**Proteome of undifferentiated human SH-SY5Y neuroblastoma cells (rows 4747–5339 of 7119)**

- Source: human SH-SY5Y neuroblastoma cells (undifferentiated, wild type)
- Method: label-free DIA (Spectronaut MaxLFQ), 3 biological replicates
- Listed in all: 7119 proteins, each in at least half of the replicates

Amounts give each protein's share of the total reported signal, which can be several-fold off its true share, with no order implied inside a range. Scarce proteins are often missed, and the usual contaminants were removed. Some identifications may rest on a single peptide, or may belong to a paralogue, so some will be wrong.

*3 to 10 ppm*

- AACS
- ABCD1
- ABCD2
- ABHD17B
- ACBD7
- ACOX3
- ACSS2
- ADAM17
- AFAP1
- AFF4
- AGA
- AGO3
- AIRIM
- AKR1C3
- ALAD
- ALG10/ALG10B
- ALG8
- ANAPC15
- ANAPC5
- ANGEL2
- ANPEP
- ANTXR1
- ANTXR2
- APAF1
- APIP
- APLP2
- ARFGEF1
- ARFGEF2
- ARHGEF40
- ARID3A
- ARID4B
- ARL6
- ARMC8
- ARRB1
- ASRGL1
- ATG5
- ATN1
- ATP11A
- ATP2C1
- ATP5IF1
- ATP5MF
- ATP6AP2
- ATP8A1
- ATPAF1
- ATXN1L
- B4GAT1
- BAD
- BAG3
- BASP1
- BBLN
- BCAR1
- BCL10
- BCS1L
- BET1
- BIRC2
- BLOC1S3
- BNIP2
- BNIP3L
- BORCS7
- BPGM
- BST1
- C11orf54
- C12orf57
- C1orf50
- C2CD5
- C4A
- C9orf72
- CACUL1
- CADM4
- CAMSAP2
- CARS2
- CASC3
- CASP7
- CASTOR2
- CBLL1
- CCDC134
- CCDC167
- CCDC71
- CCDC85C
- CCDC90B
- CCDC91
- CCDC92
- CCNH
- CD46
- CD58
- CD59
- CD99L2
- CDC45
- CDCA5
- CDCA7L
- CDK13
- CDKN1C
- CENPH
- CEP135
- CERS6
- CETN3
- CHCHD4
- CHCHD6
- CHD7
- CHRNA3
- CHST14
- CHTF18
- CIT
- CLCN6
- CLCN7
- CLN5
- CLSPN
- COL4A2
- COL6A1
- COLGALT2
- COMMD8
- COQ6
- COX14
- COX19
- CPLX2
- CPXM1
- CRBN
- CROT
- CRYZL1
- CSNK1G2
- CUTA
- CXorf38
- CXXC5
- CYFIP2
- CYP20A1
- CYP26B1
- DAG1
- DAGLB
- DAPK1
- DCAF15
- DCLK1
- DDA1
- DECR2
- DENND10
- DENND4C
- DFFB
- DGKA
- DHRS4
- DHX33
- DIAPH2
- DICER1
- DMAC1
- DMAC2
- DMXL2
- DNAJB2
- DNAJC6
- DNLZ
- DOK1
- DOLPP1
- DPP9
- DPY19L4
- DSN1
- DUS2
- E2F4
- EAPP
- ECD
- EDEM3
- EML1
- EML3
- EML5
- ENDOD1
- ENG
- EP400
- EPHA2
- EPS8
- ERGIC2
- ETFDH
- FAM118B
- FAM133B
- FAM167A
- FAM32A
- FAT4
- FBLL1
- FBXL19
- FBXO4
- FBXO7
- FCF1
- FCHO2
- FDX1
- FGD4
- FHIP2A
- FKBP11
- FMNL3
- FN1
- FNBP1
- FOXP1
- FRMD6
- FTL
- FUCA2
- FUT8
- FZD7
- GAB1
- GABARAP
- GALNS
- GALNT1
- GALT
- GATB
- GDAP2
- GEMIN7
- GGCX
- GHDC
- GLT8D1
- GMEB1
- GNAZ
- GNL3L
- GOLPH3
- GPAT4
- GPATCH8
- GPC2
- GPX8
- GRPEL2
- GSTCD
- GTF2A2
- GTF2H1
- GTF2H3
- GTF2H4
- GTPBP8
- HACL1
- HAUS1
- HAUS5
- HDHD3
- HEBP1
- HELZ
- HERC5
- HINT3
- HIRA
- HMG20B
- HMMR
- HPS6
- HSF1
- HSPA12A
- HTRA1
- ICMT
- IDH3G
- IFT52
- IFT81
- IFT88
- IGFBP2
- INF2
- INPP4A
- INTS2
- IPO13
- IQGAP2
- IRAK1
- ITGA9
- JAK1
- JAM2
- JUND
- KANK2
- KAT8
- KATNB1
- KDM3A
- KHDC4
- KHNYN
- KIF13B
- KIF18B
- KIFAP3
- KMT2A
- KTI12
- KYAT1
- LAMA4
- LGALSL
- LHPP
- LIMS1
- LIN9
- LIPE
- LPCAT3
- LPIN1
- LRCH3
- LRRC58
- LSM7
- MACO1
- MAGEB5
- MAGED4
- MAML3
- MAP2K7
- MAP3K7
- MAP7D3
- MAPDA
- MAPK8IP3
- MAPKAPK3
- MASTL
- MAU2
- MAZ
- MED12
- MED13
- MED25
- MED29
- MED6
- METTL2B
- METTL9
- MIS12
- MKRN2
- MLF2
- MMGT1
- MORC3
- MOXD1
- MPLKIP
- MPV17
- MRPL30
- MSANTD2
- MTF2
- MTFR1L
- MTIF2
- MTMR1
- MTRES1
- MTX3
- MYADM
- MYBL2
- MYLK
- NAA16
- NAA40
- NAB2
- NARF
- NAXD
- NCBP2AS2
- NCKIPSD
- NCOA2
- NDUFB5
- NEDD4L
- NEFH
- NEK7
- NF2
- NGLY1
- NMNAT1
- NMT2
- NOM1
- NOPCHAP1
- NPC1
- NQO2
- NR2C2
- NR2C2AP
- NSMCE2
- NSRP1
- NT5C3A
- NTAN1
- NUDT15
- NUDT3
- NUDT4
- NUF2
- NVL
- OPA3
- ORC6
- OSBPL2
- OTULIN
- PACSIN3
- PALS1
- PANX1
- PARS2
- PBX2
- PCGF6
- PCOLCE
- PCYOX1L
- PDCD2
- PDZRN3
- PEX11B
- PFKFB3
- PGGT1B
- PGM2L1
- PGS1
- PHF21A
- PHKB
- PHRF1
- PI4KB
- PIK3CA
- PIK3IP1
- PIK3R2
- PIP4K2C
- PIP5K1C
- PITPNC1
- PLCH1
- PML
- PNMA2
- PNPLA8
- POLD3
- POLR1F
- POM121C
- POMGNT2
- POMP
- PPAN
- PPDPF
- PPP1R11
- PPP6R2
- PREPL
- PRKAA2
- PRKCD
- PRMT6
- PRR12
- PSMC3IP
- PTDSS1
- PTPN5
- PTPRS
- PUS10
- PVR
- PWWP2A
- PXN
- R3HCC1
- RABEP1
- RABGAP1L
- RAD1
- RAD9A
- RALBP1
- RAPGEF4
- RASSF8
- RBCK1
- RBM19
- RBM7
- RBSN
- REEP3
- REPIN1
- RETREG2
- REXO4
- RGS20
- RGS7
- RIOK1
- RNF170
- RNF220
- ROMO1
- RPS29
- RPS6KA5
- RRAGB/RRAGA
- RRP36
- RSBN1
- RTL8C
- RXRB
- S100A16
- SAMD4B
- SAMD9
- SBF1
- SCARF2
- SCG2
- SCO2
- SCYL3
- SDHD
- SEC11C
- SELENOS
- SERPINB1
- SETD7
- SETDB1
- SEZ6L2
- SFT2D2
- SGF29
- SH3BP2
- SH3BP5L
- SHANK1
- SHARPIN
- SIN3B
- SIPA1
- SIRT1
- SKA3
- SLC25A17
- SLC25A19
- SLC27A3
- SLC30A1
- SLC30A6
- SLC35A2
- SLC35B1
- SLC35E1
- SLC35F6
- SLC39A11
- SLC39A14
- SLC39A6
- SLC39A7
- SLC44A1
- SLC5A6
- SMARCAL1
- SMARCD3
- SMC5
- SMCR8
- SMG1
- SMG5
- SMG8
- SMUG1
- SOX15
- SPATA31A5/SPATA31A3/SPATA31A7
- SPC25
- SPEN
- SPRY4
- SRFBP1
- SSBP2
- SSH3
- STARD4
- STK33
- SUPT7L
- SUSD2
- SYNE3
- SYP
- TAB2
- TAF12
- TAF1C
- TAF4
- TAOK1
- TAPBP
- TARBP2
- TASOR2
- TATDN3
- TAX1BP1
- TBC1D22A
- TBC1D23
- TCEA2
- TCF20
- TDP1
- TDRKH
- TENM3
- TGM2
- THADA
- THAP11
- THBS1
- TIMM21
- TIMM22
- TIPIN
- TJAP1
- TLE1
- TLR3
- TM7SF2
- TMED3
- TMED8
- TMEM115
- TMEM14C
- TMEM165
- TMEM192
- TMEM41A
- TMEM68
- TOE1
- TOP3A
- TP53BP2
- TP53I11
- TRADD
- TRAF6
- TRAPPC9
- TRIOBP
- TRPT1
- TSEN54
- TTC28
- TTC39C
- TTC8
- TTYH3
- TUSC3
- TUT1
- TVP23C/TVP23B
- TWSG1
- TXNDC16
- UBAC2
- UBE2E3
- UBTD2
- UNG
- UQCC6
- USE1
- USF2
- USP6NL
- VAMP2
- VAMP4
- VASN
- VAV2
- VGLL4
- VPS26C
- VPS35L
- VPS37B
- VPS39
- VPS52
- VSNL1
- WDR13
- WDR37
- WDR73
- XIAP
- XRCC3
- YEATS2
- YIPF5
- YIPF6
- ZBTB10
- ZC3H7B
- ZCRB1
- ZDHHC13
- ZEB1
- ZFP36L2
- ZFYVE1
- ZFYVE19
- ZHX1
- ZMYND11
- ZNF148
- ZNF185
- ZNF219
- ZNF22
- ZNF280C
- ZNF281
- ZNF362
- ZNF384
- ZNF48
- ZNF592
- ZNF593
- ZNF608
- ZNF618
- ZNRF2